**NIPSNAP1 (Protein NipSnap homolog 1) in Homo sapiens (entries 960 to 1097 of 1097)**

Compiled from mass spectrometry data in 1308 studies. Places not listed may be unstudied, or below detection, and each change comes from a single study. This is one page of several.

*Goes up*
human PaTu-8902 pancreatic cancer cells; 500 nM brequinar (7 days) vs DMSO: 1.5x (n=3)
human PaTu-8902 pancreatic cancer cells; 5 uM brequinar (7 days) vs DMSO: 1.7x (n=3)
human PaTu-8988T pancreatic cancer cells; 5 uM brequinar (24 h) vs DMSO: 1.5x (n=3)
human PC3 prostate cancer cells vs human RWPE-1 benign prostate epithelial cells; PC3 prostate cancer cells vs benign RWPE-1 cells, both in MEM: 3.6x (n=3)
human POE Ewing sarcoma cells with doxycycline-inducible EWSR1-FLI1 shRNA; doxycycline-induced EWSR1-FLI1 knockdown vs untreated: 1.6x (n=3)
orthotopic tumours from human LNCaP prostate cancer cells grown in the prostate of male nude mice; castration-resistant LNCaP-AI vs hormone-naive LNCaP tumours: 2.2x (n=3)
human RD-ES Ewing sarcoma cells with doxycycline-inducible EWSR1-FLI1 shRNA; doxycycline-induced EWSR1-FLI1 knockdown vs untreated: 1.8x (n=3)
human ReNcell neural stem cells differentiated into neurons; day 8 vs day 0 of neuronal induction, 2D culture: 1.6x (n=2)
human ReNcell neural stem cells differentiated into neurons; day 18 vs day 0 of neuronal induction, 2D culture: 1.7x (n=2)
human ReNcell neural stem cells differentiated into neurons; day 18 vs day 0 of neuronal induction, 3D culture: 1.9x (n=2)
human RH-1 Ewing sarcoma cells with doxycycline-inducible EWSR1-FLI1 shRNA; doxycycline-induced EWSR1-FLI1 knockdown vs untreated: 1.6x (n=3)
right ventricular myocardium of human hearts; HFrEF without right ventricular dysfunction vs non-failing donor hearts: 1.6x (n=10)
right ventricular myocardium of human hearts; HFrEF with right ventricular dysfunction vs non-failing donor hearts: 2.1x (n=10)
human SH-SY5Y neuroblastoma cells; FT671 vs DMSO, undifferentiated: 1.7x (n=3)
human SH-SY5Y neuroblastoma cells; retinoic acid in 10% FBS for 6 days vs undifferentiated: 1.6x (n=3)
human SH-SY5Y neuroblastoma cells; retinoic acid then retinoic acid plus TPA in 3% FBS for 6 days vs undifferentiated: 1.6x (n=3)
human SH-SY5Y neuroblastoma cells; differentiation for 10 days vs undifferentiated, wild type: 2.6x (n=3)
vastus lateralis skeletal muscle of adult men; long-term endurance training vs untrained, in men: 1.3x (n=9)
human SK-ES-1 Ewing sarcoma cells with doxycycline-inducible EWSR1-FLI1 shRNA; doxycycline-induced EWSR1-FLI1 knockdown vs untreated: 1.5x (n=3)
human SK-MEL-2 melanoma cells; CDS2 knockout vs control sgRNA: 1.8x (n=4)
human pluripotent stem cells differentiating into cerebral organoids; 8 days vs 0 min of differentiation: 1.4x (n=4)
patient-derived SU-DIPGXIII diffuse midline glioma cells; FB23-2 (8 µM, 24 h) vs DMSO: 1.7x (n=3)
human SW620 colorectal adenocarcinoma cells vs human SW480 colorectal adenocarcinoma cells; SW620 vs SW480 cells: 1.4x (n=3)
formalin-fixed paraffin-embedded testis biopsies from men with azoospermia; Sertoli cell only syndrome vs obstructive azoospermia with normal spermatogenesis: 3.5x (n=9)
human THP-1 cells; Semliki Forest virus infection vs mock: 1.7x (n=4)
PMA-differentiated human THP-1 macrophages; MVA infection (12 h) vs mock-infected (12 h): 1.6x (n=2)
PMA-differentiated human THP-1 macrophages; MVA infection with cytosine arabinoside (12 h) vs mock-infected (12 h): 1.6x (n=2)
human U937 promonocytic cells; DON vs untreated: 1.4x (n=3)
human U937 promonocytic cells; DON plus prostratin vs untreated: 1.3x (n=3)
human WaGa Merkel cell carcinoma cells; TA shRNA knockdown vs wild type (10 days): 1.7x (n=3)

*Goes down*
extracellular vesicles isolated from human amniotic fluid; term vs second trimester gestation: 11x (n=6)
angular gyrus of human brain, sarkosyl-insoluble fraction; Alzheimer's disease vs age-matched controls: 1.7x (n=44)
ascending colon biopsies from pediatric patients; Crohn's disease affected area vs control: 1.6x (n=32)
ascending colon biopsies from pediatric patients; ulcerative colitis affected area vs control: 1.9x (n=30)
human ASC/TERT1 adipose-derived mesenchymal stem cells carrying an empty vector; osteogenic induction for 14 days vs growth medium (day 0), mock control cells: 2.3x (n=3)
primary B cells isolated from human peripheral blood and cultured; EBV infection (2 days) vs uninfected: 1.7x (n=3)
primary B cells isolated from human peripheral blood and cultured; EBV infection (4 days) vs uninfected: 2.7x (n=3)
primary B cells isolated from human peripheral blood and cultured; EBV infection (7 days) vs uninfected: 2.5x (n=3)
primary B cells isolated from human peripheral blood and cultured; EBV infection (14 days) vs uninfected: 2.1x (n=3)
primary B cells isolated from human peripheral blood and cultured; EBV infection (28 days) vs uninfected: 1.8x (n=3)
engineered cardiac microtissues from human embryonic stem cell-derived cardiomyocytes and fibroblasts; hESC-macrophage engraftment vs no macrophages, day 3: 1.6x (n=7)
engineered cardiac microtissues from human embryonic stem cell-derived cardiomyocytes and fibroblasts; hESC-macrophage engraftment vs no macrophages, day 14: 1.8x (n=9)
cultured human cells; FBL knockdown vs scrambled control, 96 h: 1.5x (n=3)
esophageal biopsies from humans; Barrett's esophagus vs normal esophagus: 2x (n=5)
frontal cortex tissue homogenates from human donors; cerebral amyloid angiopathy vs non-demented controls (Braak 0-3): 1.6x (n=5)
human HCT116 colorectal cancer cells; BRG1 knockout after 8 months vs early time point: 1.6x (n=2)
immature hepatocytes (day 16 of differentiation) derived from human embryonic stem cells; HNF4A DNA-binding domain deletion vs wild type, at day 16: 2.2x (n=4)
human HT-29 colorectal adenocarcinoma cells; 25 µM mitragynine (24 h) vs DMSO vehicle: 1.8x (n=5)
human HT-29 colorectal adenocarcinoma cells; 50 µM mitragynine (24 h) vs DMSO vehicle: 1.9x (n=5)
human iPSC-derived endothelial cells vs human induced pluripotent stem cells; iPSC-derived endothelial cells (day 21) vs undifferentiated iPSCs: 2.2x (n=3)
human induced pluripotent stem cells differentiated into keratinocytes in culture; passage 0 vs day 17 of differentiation: 1.8x (n=5)
human Ff-I01 iPSCs differentiated into hepatocyte-like cells in 2D culture; day 4 of differentiation vs day 0 iPSCs: 1.8x (n=2)
human K029A melanoma cells; chronic BRAF-inhibitor resistant vs parental, both DMSO-treated: 1.3x (n=3)
adjacent non-tumour kidney tissue from patients with chromophobe renal cell carcinoma; chromophobe renal cell carcinoma tumour vs adjacent healthy kidney tissue: 2.6x (n=10)
liver tissue from patients with hepatocellular carcinoma; hepatocellular carcinoma tumor vs adjacent non-tumor tissue: 2x (n=124)
RIPA-soluble protein fraction of human liver tissue; severe alcohol-related hepatitis vs healthy liver: 2.2x (n=11)
RIPA-soluble protein fraction of human liver tissue; alcohol-related cirrhosis vs healthy liver: 1.8x (n=11)
membrane proteins from human lung adenocarcinoma cell lines; CL1-5 cell line vs CL1-0 cell line: quantified only in CL1-0 (n=3)
laser-microdissected cells from FFPE lymph node tissue of a patient with composite lymphoma; classical Hodgkin lymphoma cells vs germinal centre B cells: 2.5x (n=4, technical repeats)
human MCF-7 breast cancer cells; FGF2 (24 h) vs control: 1.7x (n=3)
human MDA-MB-231 triple-negative breast cancer cells; cisplatin-resistant vs cisplatin-sensitive: 1.5x (n=3)
human MDA-MB-231 triple-negative breast cancer cells; TR-57 (150 nM, 48 h) vs DMSO vehicle: 4.1x (n=11)
WHO grade I meningioma tumour tissue from patients; formalin-fixed paraffin-embedded vs fresh frozen preservation: 2x (n=8)
human induced pluripotent stem cell-derived retinal pigment epithelium monolayers; 12 h after enzymatic dissociation vs undissociated monolayer: 1.5x (n=3)
human induced pluripotent stem cell-derived retinal pigment epithelium monolayers; 48 h after enzymatic dissociation vs undissociated monolayer: 1.5x (n=3)
human RPE1 cells arrested in G1 with palbociclib; palbociclib alone (enlarged) vs palbociclib plus Torin1 for 6 days: 1.3x (n=3)
human U251 glioblastoma cells under continuous temozolomide treatment; temozolomide for 21 days vs untreated: 1.6x (n=5)

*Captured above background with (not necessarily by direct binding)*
anti-p62 immunoprecipitates from human A549 cells vs IgG control immunoprecipitates from human A549 cells; p62 pull-down vs IgG control, untreated cells: 41x (n=4)
lysosome immunoprecipitates (LysoIP, HA-tagged) from patient-derived glioblastoma stem-like cells vs FLAG-tag control immunoprecipitates from patient-derived glioblastoma stem-like cells; HA lysosome IP vs FLAG control IP, both DMSO-treated: 2.6x (n=4)
immunoprecipitates from human HCT116 colon carcinoma cells; anti-p62 immunoprecipitation vs IgG control, parental cells with DMSO: 8.4x (n=4)
immunoprecipitates from human HCT116 colon carcinoma cells; anti-p62 immunoprecipitation vs IgG control, trisomy 13 cells with DMSO: 3.8x (n=4)
immunoprecipitates from human HCT116 colon carcinoma cells; anti-p62 immunoprecipitation vs IgG control, trisomy 13 cells with bafilomycin A1: 7.8x (n=4)
immunoprecipitates from human HCT116 colon carcinoma cells; anti-p62 immunoprecipitation vs IgG control, tetrasomy 5 cells with bafilomycin A1: quantified only in 5/4 p62 BafA1 (n=4)
immunoprecipitates from human HCT116 colon carcinoma cells; anti-p62 IP vs IgG IP, p62-EGFP-overexpressing cells, DMSO: quantified only in p62 OE DMSO p62 IP (n=4)
BirA*-FLAG bait BioID streptavidin pull-downs from human Flp-In T-REx 293 cells; Kir2.1 Δ314-315 mutant BioID vs transmembrane control BioID: quantified only in Kir2.1 mutant (n=3)
streptavidin pull-downs of biotin-labelled proteins from human HEK293 cells expressing mitochondrial matrix-targeted APEX2; MTS-APEX2 labelling pull-down vs negative control: 10x (n=3)
anti-HA pull-downs from human HEK293T cells; HA-GABARAP-L2 WT pull-down vs HA-only control: quantified only in GABARAP-L2 WT (n=3)
Strep-Tactin pull-downs from human HEK293T cell lysate; ubiquitin pull-down vs empty beads: 22x (n=3)
Strep-Tactin pull-downs from human HEK293T whole cell extract; Strep-tagged ubiquitin pull-down vs empty beads: 5.3x (n=3)
anti-GFP pull-downs from human HEK293T cells transiently expressing GFP-fusion proteins; GFP-TRIB2 pull-down vs GFP alone: 3.9x (n=3)
anti-Flag pull-downs from human HEK293T cells; Flag-p62 pull-down vs empty vector pull-down: 17x (n=3)
anti-His pull-downs from human HEK293T Flp-In T-REx cells after DSP cross-linking and digitonin lysis; AFG3L2-His pull-down vs cells without His-tagged bait: 2.3x (n=4)
anti-FLAG pull-downs from human Huh7 cells; ATG7(2) pull-down vs uninduced control pull-down: 2.3x (n=3)
anti-His magnetic bead pull-downs from lysates of human Huh7 cells; His-VHHp62 pull-down vs beads without VHHp62: 150x (n=3)
anti-TBX5 pull-downs from nuclear extracts of human iPSC-derived cardiac progenitors; anti-TBX5 pull-down vs control: quantified only in TBX5 (n=3)
anti-GFP pull-downs from human MCF-7 cells expressing doxycycline-induced GFP-tagged proteins; GFP-GABARAP pull-down vs GFP-3xFLAG alone: quantified only in GABARAP (n=4)
anti-GFP pull-downs from human MCF-7 cells expressing doxycycline-induced GFP-tagged proteins; GFP-GABARAPL2 pull-down vs GFP-3xFLAG alone: quantified only in GABARAPL2 (n=4)
anti-GFP pull-downs from human MCF-7 cells expressing doxycycline-induced GFP-tagged proteins; GFP-LC3B pull-down vs GFP-3xFLAG alone: quantified only in LC3B (n=4)
human Group 3 medulloblastoma cells; NDP52 IP vs control IP, both irradiated: 2x (n=3)
anti-EVI1 immunoprecipitates from nuclear lysates of human MUTZ3 cells vs IgG control immunoprecipitates from nuclear lysates of human MUTZ3 cells; EVI1 IP vs IgG IP, in 4x PLASS control cells: quantified only in EVI1 IP PLASS (n=3)
streptavidin pull-downs from human cells with doxycycline-induced NRAS Q61R expression after 14 days of senescence induction; 673A-Ald probe pull-down vs DMSO no-probe control: 2.6x (n=4)
streptavidin pull-downs of biotinylated proteins from human RKO cells expressing TurboID-TRIM52 vs streptavidin pull-downs of biotinylated proteins from human RKO cells expressing TurboID-EGFP; TurboID-TRIM52 pull-down vs TurboID-EGFP pull-down, both untreated: quantified only in TRIM52 untreated (n=3)
biotin-neutravidin enrichments of photo-crosslinked, clicked proteins from human SJSA-1 osteosarcoma cells; probe PP-2 vs parent compound without probe: quantified only in probe (n=4)
immunoprecipitates from human U2OS cells; anti-SUMO2/3 IP vs control IgG IP, in SENP3 knockout cells: 2.3x (n=3)
anti-GFP pull-downs from human U2OS cells; GFP-VPS4a pull-down vs GFP control pull-down: quantified only in VPS4a bait (n=3)

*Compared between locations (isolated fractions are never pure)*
extracellular vesicles isolated by density gradient from postmortem brain tissue of individuals with Alzheimer's disease; density fraction 4 (endo-lysosomal-enriched EVs) vs fraction 1 (plasma membrane-enriched EVs): 1.6x higher (n=8)
extracellular vesicles isolated by density gradient from postmortem brain tissue of individuals with Alzheimer's disease; density fraction 7 (mitochondria-enriched EVs) vs fraction 4 (endo-lysosomal-enriched EVs): 3.6x higher (n=8)
extracellular vesicles isolated by density gradient from postmortem brain tissue of individuals with Alzheimer's disease; density fraction 8 vs fraction 1: 8.1x higher (n=5)
archival FFPE triple-negative breast cancer tissue, laser-microdissected cellular neighborhoods; immune-enriched vs tumor-enriched cellular neighborhood: 2x lower (n=4)
Homo sapiens CD4+ T cells; membrane/organelle fraction vs cytosol, resting cells: 5.2x higher (n=3)
microdissected layers of human developing neocortex; cortical plate vs ventricular zone: 2.2x higher (n=4, technical repeats)
Homo sapiens cultured cells; nucleus vs cytoplasm in mock-infected cells: 7x lower (n=4)
Homo sapiens; embryonic stem cells vs foreskin fibroblasts: 2.6x higher (n=3)
laser-microdissected epithelial cells from human fallopian tube lesions and high-grade serous carcinoma; FOXJ1-positive vs FOXJ1-negative epithelium: 1.5x lower (n=25)
Homo sapiens; fibroblasts vs embryonic stem cells: 2.8x lower (n=3)
laser-capture microdissected formalin-fixed lung tissue from humans; fibroblastic foci vs IPF alveoli: 2.3x lower (n=12)
Homo sapiens; fibroblasts vs iPSCs: 1.6x lower (n=3)
Homo sapiens; foreskin fibroblasts vs H9 embryonic stem cells: 1.8x lower (n=3)
Homo sapiens; foreskin fibroblasts vs HS980 embryonic stem cells: 1.6x lower (n=3)
Homo sapiens foreskin fibroblasts; nuclear vs cytoplasmic fraction, mock-infected: 3.3x lower (n=3)
Homo sapiens plasma membrane; HBMEC/ciB vs hCMEC/D3 plasma membrane: 2x lower (n=3)
Homo sapiens HEK293F cells; nuclear fraction vs cytoplasmic fraction: 7.5x lower (n=4)
human HEK293T cells expressing cleavable epitope-tagged REEP5; microsomes vs cell lysate: 2.2x lower (n=3)
human HEK293T cells expressing cleavable epitope-tagged SEC61b; microsomes vs cell lysate: 4.2x lower (n=3)
Homo sapiens; hepatic stellate cells vs hepatocytes: 19x lower (n=3)
Homo sapiens; HepG2 cells vs PH5CH hepatocytes: 6.1x higher (n=3)
Homo sapiens; HUVECs vs iPSCs: 2.7x lower (n=3)
Homo sapiens; hiPS cells vs HEK293 cells, both carrying inducible KRAB-dCas9: 2.5x higher (n=3)
Homo sapiens iPSC-derived cortical neurons; neurites vs somata, wild-type ZNF804A: 2.5x lower (n=5)
extracellular vesicles from conditioned medium of human Jurkat cells; 30,000 g pellet vs 10,000 g pellet: 6.5x lower (n=3)
Homo sapiens; KURAMOCHI vs CAOV3 cells: 1.6x higher (n=6)
sorted cells of the IDH1-mutant astrocytoma-derived line LGG275 after growth factor withdrawal; CD44-negative GLAST-negative oligodendrocyte-like cells vs CD44-positive GLAST-positive astrocyte-like cells: 1.6x lower (n=3)
Homo sapiens; liver sinusoidal endothelial cells vs hepatocytes: 73x lower (n=3)
Homo sapiens; MCF-7 vs HEK293 cells: 4x higher (n=3)
extracellular vesicles from human MDA-MB-231 breast cancer cells; MoVes vs small EVs: 42x higher (n=3)
human neural stem cells; nucleus vs whole cell input: 2.1x lower (n=4)
human neural stem cells; nucleus vs cytosol: 2.1x lower (n=4)
Homo sapiens; hSYN1::dTomato+ neurons vs SOX2::EGFP+ progenitors at day 40: 1.5x higher (n=3)
Homo sapiens; hSYN1::dTomato+ neurons vs SOX2::EGFP+ progenitors at day 60: 1.6x higher (n=3)
Homo sapiens; hSYN1::dTomato+ neurons vs SOX2::EGFP+ progenitors at day 90: 1.7x higher (n=3)
Homo sapiens; hSYN1::dTomato+ neurons vs SOX2::EGFP+ progenitors at day 120: 1.5x higher (n=3)
Homo sapiens; stroma vs tumor epithelium: 2.9x lower (n=15)
Homo sapiens; PC3 vs 22RV1 cells, both vehicle controls in full medium: 2.7x lower (n=2)
Homo sapiens; RKO cells vs iPSCs: 1.9x lower (n=3)
Homo sapiens; tumor cell compartment vs stroma compartment, primary tumor: 5.4x higher (n=12)
Homo sapiens trophectoderm stem cells; extracellular vesicles vs whole cell lysate: 1.6x lower (n=6)
laser-microdissected formalin-fixed post-mortem human brain tissue; white matter vs cortex in control brain: 2.2x lower (n=3)

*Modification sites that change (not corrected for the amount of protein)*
Y148 phosphorylation (Q9BPW8): human pancreatic tissue; pancreatic tumor vs non-tumor tissue: 2.6x lower (n=15)